**sod2 Superoxide dismutase, Xenopus tropicalis**

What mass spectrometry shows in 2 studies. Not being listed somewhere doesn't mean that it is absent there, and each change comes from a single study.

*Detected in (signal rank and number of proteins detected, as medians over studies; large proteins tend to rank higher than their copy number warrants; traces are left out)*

back skin; #310 of 2100 (1 study)
toe tip; #580 of 2300 (1 study)
embryo; #550 of 1900 (1 study)
toe tip with claw; #730 of 2100 (1 study)

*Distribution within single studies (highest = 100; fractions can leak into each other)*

back skin 100, toe tip 37, toe tip with claw 26

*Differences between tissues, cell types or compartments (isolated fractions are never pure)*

Xenopus tropicalis; clawless outer toe tips vs back skin: 2.8-fold lower (n=3)
Xenopus tropicalis; clawed inner toe tips vs back skin: 3.9-fold lower (n=3)